Mus musculus Pcdhga5, Protocadherin gamma A5

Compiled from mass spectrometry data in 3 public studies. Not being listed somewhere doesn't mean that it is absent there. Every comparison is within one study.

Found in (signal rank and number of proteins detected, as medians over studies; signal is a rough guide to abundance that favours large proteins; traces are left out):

cortical neurons — #4800 of 6900 (1 study)

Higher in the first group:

secreted proteins in concentrated culture supernatant of mouse 9091 pancreatic cancer cells; trametinib plus nintedanib (3 days) vs untreated: 4.8× (n=3)
secreted proteins in concentrated culture supernatant of mouse 9091 pancreatic cancer cells; trametinib plus nintedanib (7 days) vs untreated: 3.7× (n=3)

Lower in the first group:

pancreatic islets of female mice; beta-cell Vps41 knockout vs floxed control: 1.7× (n=3)